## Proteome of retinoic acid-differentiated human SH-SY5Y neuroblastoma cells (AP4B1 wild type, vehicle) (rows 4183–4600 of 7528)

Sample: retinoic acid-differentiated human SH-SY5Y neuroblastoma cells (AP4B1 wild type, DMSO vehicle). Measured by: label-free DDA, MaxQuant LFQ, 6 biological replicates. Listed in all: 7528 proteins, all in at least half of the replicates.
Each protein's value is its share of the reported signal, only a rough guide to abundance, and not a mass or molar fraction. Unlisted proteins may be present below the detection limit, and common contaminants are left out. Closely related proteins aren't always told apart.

CLSTN1: 21 ppm; COX15: 21 ppm; MAEA: 21 ppm; USP30: 21 ppm; ARMC8: 21 ppm; TTL: 21 ppm; IFT81: 21 ppm; HAX1: 21 ppm; ITPR1: 21 ppm; WDR76: 21 ppm; TAF7: 21 ppm; INTS11: 21 ppm; ABLIM1: 21 ppm.
GNG5: 21 ppm; SUGP1: 21 ppm; SLC39A6: 21 ppm; UBE4A: 21 ppm; ACSF2: 21 ppm; GLE1: 21 ppm; AGPAT5: 21 ppm; DHRS4/DHRS4L2: 21 ppm; GPN1: 21 ppm; CHM: 21 ppm; RABL3: 21 ppm; DCAF1: 21 ppm; FAM241B: 21 ppm.
PKIG: 21 ppm; RBPJ: 21 ppm; MEIS1: 21 ppm; TDRKH: 21 ppm; SPATS2: 21 ppm; SLC27A4: 21 ppm; CTDSPL2: 21 ppm; NIPSNAP3A: 21 ppm; B3GAT3: 21 ppm; ZC3H6: 21 ppm; NEFH: 21 ppm; EXOC6: 21 ppm; UAP1: 21 ppm.
ATPAF2: 21 ppm; CAMSAP2: 21 ppm; MORF4L2: 21 ppm; RRP8: 21 ppm; MRI1: 21 ppm; ITM2B: 21 ppm; WDR46: 21 ppm; PTGR1: 21 ppm; TAF6L: 21 ppm; TRAPPC9: 21 ppm; GRAMD1B: 21 ppm; OXA1L: 21 ppm; TRIM23: 21 ppm.
TAF5L: 21 ppm; GATA2: 21 ppm; POLR2G: 21 ppm; ELOVL1: 21 ppm; OXLD1: 21 ppm; TTC5: 21 ppm; SMUG1: 21 ppm; GABPB1: 21 ppm; H1-6: 20 ppm; MTMR6: 20 ppm; BUD13: 20 ppm; LRRFIP2: 20 ppm; INTS2: 20 ppm.
FYCO1: 20 ppm; QSOX2: 20 ppm; ZC3H7A: 20 ppm; DCP1B: 20 ppm; ZNF618: 20 ppm; PHF3: 20 ppm; VPS26C: 20 ppm; CABIN1: 20 ppm; FADD: 20 ppm; NAA25: 20 ppm; QSER1: 20 ppm; SNF8: 20 ppm; HAUS8: 20 ppm.
CPNE2: 20 ppm; PIH1D1: 20 ppm; FOXK2: 20 ppm; SHPK: 20 ppm; ESF1: 20 ppm; VMA12: 20 ppm; NCK1: 20 ppm; CERS1: 20 ppm; LDB1: 20 ppm; PDLIM3: 20 ppm; OXSM: 20 ppm; MRPS28: 20 ppm; AATF: 20 ppm.
GK/GK3: 20 ppm; MAZ: 20 ppm; MND1: 20 ppm; ERAP1: 20 ppm; RBM5: 20 ppm; BLTP3A: 20 ppm; CCNT1: 20 ppm; SH3BP2: 20 ppm; PQBP1: 20 ppm; INPP5F: 20 ppm; EP400: 20 ppm; CRAT: 20 ppm; NDUFAF1: 20 ppm.
RNF114: 20 ppm; CRLF3: 20 ppm; CBFB: 20 ppm; AGPAT4: 20 ppm; NDUFAF7: 20 ppm; NFYB: 20 ppm; SELENOS: 20 ppm; FAM177A1: 20 ppm; ARRB1: 20 ppm; TRIM3: 20 ppm; GABARAP: 20 ppm; NSA2: 20 ppm; ZNF827: 20 ppm.
TMEM35A: 20 ppm; NCAPH2: 20 ppm; TMBIM6: 20 ppm; DDB2: 20 ppm; MPP3: 20 ppm; B4GALNT1: 20 ppm; RRP15: 20 ppm; KLF12: 20 ppm; TECPR2: 20 ppm; CASP7: 20 ppm; WIZ: 20 ppm; ARAP3: 20 ppm; ATG7: 20 ppm.
SNIP1: 20 ppm; RPP25: 20 ppm; ADAMTS9: 20 ppm; TMEM263: 20 ppm; GCLC: 20 ppm; RNF121: 20 ppm; ABHD16A: 20 ppm; NR2C2AP: 20 ppm; ZC3H7B: 20 ppm; PPP1R35: 20 ppm; PCDHB3: 20 ppm; PPFIA3: 20 ppm; YIPF3: 20 ppm.
MVP: 20 ppm; ARID4A: 20 ppm; WASHC2C: 20 ppm; FAM20B: 20 ppm; LHPP: 20 ppm; TCF12: 20 ppm; FOXRED1: 20 ppm; RHBDD2: 20 ppm; VPS41: 20 ppm; DOCK9: 20 ppm; POLG: 20 ppm; PRIM2: 20 ppm; SIPA1L1: 20 ppm.
LYSMD1: 20 ppm; TSR2: 20 ppm; ARSD: 20 ppm; PPP2R2D: 20 ppm; PDIA5: 20 ppm; MYO1D: 20 ppm; STAT5B: 19 ppm; PAXBP1: 19 ppm; MOCS2: 19 ppm; RANBP9: 19 ppm; MMGT1: 19 ppm; INPPL1: 19 ppm; UBAC1: 19 ppm.
WDFY1: 19 ppm; ABCC1: 19 ppm; BUB1B: 19 ppm; RCOR1: 19 ppm; ISLR2: 19 ppm; MRPS26: 19 ppm; RAPH1: 19 ppm; FOXP1: 19 ppm; TCEA2: 19 ppm; WDR70: 19 ppm; ATAD2: 19 ppm; FASTKD5: 19 ppm; SLC6A2: 19 ppm.
DVL2: 19 ppm; SEC61A2: 19 ppm; LRP1: 19 ppm; RIDA: 19 ppm; HEMK2: 19 ppm; RNF5: 19 ppm; EIF2AK3: 19 ppm; SRFBP1: 19 ppm; LRCH4: 19 ppm; CHPF2: 19 ppm; FHOD1: 19 ppm; FYTTD1: 19 ppm; ALG6: 19 ppm.
MED22: 19 ppm; CCDC43: 19 ppm; RNF31: 19 ppm; MBTPS2: 19 ppm; DDA1: 19 ppm; PLAT: 19 ppm; POLA2: 19 ppm; BCKDK: 19 ppm; QTRT2: 19 ppm; LAMP2: 19 ppm; YPEL5: 19 ppm; TPST1: 19 ppm; CCM2: 19 ppm.
CHAF1B: 19 ppm; SLU7: 19 ppm; CROT: 19 ppm; ANAPC2: 19 ppm; MAP4K5: 19 ppm; FLVCR1: 19 ppm; LRRC4B: 19 ppm; NAGA: 19 ppm; ARIH2: 19 ppm; TMEM256: 19 ppm; NCK2: 19 ppm; CAMSAP3: 19 ppm; IBA57: 19 ppm.
GPATCH4: 19 ppm; ATP6V0D2: 19 ppm; NCAPG2: 19 ppm; BIRC5: 19 ppm; ATP8A1: 19 ppm; LEMD3: 19 ppm; SLC12A2: 19 ppm; TENM3: 19 ppm; CLUH: 19 ppm; SLC39A9: 19 ppm; NUDT15: 19 ppm; KDM4A: 19 ppm; RABGEF1: 19 ppm.
TGFBRAP1: 19 ppm; JMJD1C: 19 ppm; CPVL: 19 ppm; C7orf25: 19 ppm; NTRK2: 19 ppm; INTS6: 19 ppm; COMMD5: 19 ppm; OVCA2: 19 ppm; LYRM4: 19 ppm; PLEKHA2: 19 ppm; ZNF48: 19 ppm; TMEM229A: 19 ppm; TRAFD1: 19 ppm.
COA5: 19 ppm; TMED8: 19 ppm; NOP14: 19 ppm; GALC: 19 ppm; MTIF2: 19 ppm; PVR: 19 ppm; OGFOD1: 19 ppm; ZZZ3: 19 ppm; POMGNT2: 19 ppm; SETMAR: 19 ppm; FNTB: 19 ppm; HGH1: 19 ppm; ABCB7: 19 ppm.
TMEM209: 19 ppm; MAGI1: 19 ppm; LRCH2: 19 ppm; ELP4: 19 ppm; SLC39A10: 19 ppm; THG1L: 19 ppm; TXNDC9: 19 ppm; VAV2: 19 ppm; PPIC: 19 ppm; SLC33A1: 19 ppm; CD99L2: 19 ppm; CSNK1E: 19 ppm; SLC38A10: 19 ppm.
PDPR: 19 ppm; THSD4: 19 ppm; POLD1: 19 ppm; PSMG3: 19 ppm; TMEM11: 19 ppm; POU2F1: 19 ppm; TRIP4: 19 ppm; EYA3: 18 ppm; DKK2: 18 ppm; SLC38A7: 18 ppm; APIP: 18 ppm; DOCK11: 18 ppm; FASTKD2: 18 ppm.
NAA30: 18 ppm; ERCC2: 18 ppm; TIMM22: 18 ppm; PPP3CB: 18 ppm; AFG2B: 18 ppm; JUND: 18 ppm; SLC39A11: 18 ppm; FIBP: 18 ppm; PPIP5K2: 18 ppm; ELP3: 18 ppm; OS9: 18 ppm; TTC28: 18 ppm; QRSL1: 18 ppm.
MAP3K7: 18 ppm; HOMER3: 18 ppm; PIBF1: 18 ppm; TBC1D15: 18 ppm; RHOB: 18 ppm; SPG21: 18 ppm; MPHOSPH6: 18 ppm; TXNRD2: 18 ppm; ITGAV: 18 ppm; GDPGP1: 18 ppm; SCFD2: 18 ppm; LPIN1: 18 ppm; AGTRAP: 18 ppm.
GPC6: 18 ppm; GTF3C6: 18 ppm; UBAP2: 18 ppm; SCG5: 18 ppm; SBNO1: 18 ppm; SYT2: 18 ppm; COMMD4: 18 ppm; PRMT3: 18 ppm; TBP/TBPL2: 18 ppm; PGS1: 18 ppm; FMN2: 18 ppm; ASCC2: 18 ppm; SNX30: 18 ppm.
CADM4: 18 ppm; DMAC1: 18 ppm; COA1: 18 ppm; RBM7: 18 ppm; PYGO2: 18 ppm; SETDB1: 18 ppm; STK10: 18 ppm; KIAA1143: 18 ppm; UMAD1: 18 ppm; ATP11C: 18 ppm; AHCYL2: 18 ppm; SMC5: 18 ppm; DMXL2: 18 ppm.
CRBN: 18 ppm; HEXIM1: 18 ppm; MTX3: 18 ppm; LUZP1: 18 ppm; RIOK2: 18 ppm; RIOX1: 18 ppm; EIF4ENIF1: 18 ppm; MEN1: 18 ppm; BBS4: 18 ppm; NGDN: 18 ppm; SUN2: 18 ppm; PGM2L1: 18 ppm; RNASET2: 18 ppm.
PACSIN1: 18 ppm; TRAPPC4: 18 ppm; ATP6V0C: 18 ppm; MPC1: 18 ppm; ACSL4: 18 ppm; MIS12: 18 ppm; TIMM17B: 18 ppm; POMK: 18 ppm; RWDD1: 18 ppm; CHD9: 18 ppm; SLC12A9: 18 ppm; POLR1E: 18 ppm; NISCH: 18 ppm.
MAPKAPK3: 18 ppm; RFX3: 18 ppm; TTF1: 18 ppm; PTPDC1: 18 ppm; VPS72: 18 ppm; ALG8: 18 ppm; TRAPPC13: 18 ppm; SYF2: 18 ppm; DHX35: 18 ppm; GPATCH8: 18 ppm; GOSR1: 18 ppm; USP24: 18 ppm; TMEM119: 18 ppm.
PI4K2A: 17 ppm; CPNE4: 17 ppm; JMJD6: 17 ppm; BCAT2: 17 ppm; AP1S1: 17 ppm; WDR13: 17 ppm; IDS: 17 ppm; ATPAF1: 17 ppm; HAUS6: 17 ppm; MTIF3: 17 ppm; FOCAD: 17 ppm; DKK1: 17 ppm; CCDC137: 17 ppm.
UBR1: 17 ppm; C1orf50: 17 ppm; GTPBP3: 17 ppm; CKS2: 17 ppm; SEC24A: 17 ppm; SUDS3: 17 ppm; DENND10/DENND10P1: 17 ppm; TMEM222: 17 ppm; INTS10: 17 ppm; MGME1: 17 ppm; FAM171A2: 17 ppm; ASMTL: 17 ppm; DPY19L1: 17 ppm.
ZNF330: 17 ppm; PRDM15: 17 ppm; PRAME: 17 ppm; CHAC2: 17 ppm; SLC22A17: 17 ppm; MED6: 17 ppm; DNAJB2: 17 ppm; SLC25A40: 17 ppm; ZSWIM8: 17 ppm; REPIN1: 17 ppm; ERCC3: 17 ppm; NFIC: 17 ppm; YIPF4: 17 ppm.
PIK3R4: 17 ppm; GPD1L: 17 ppm.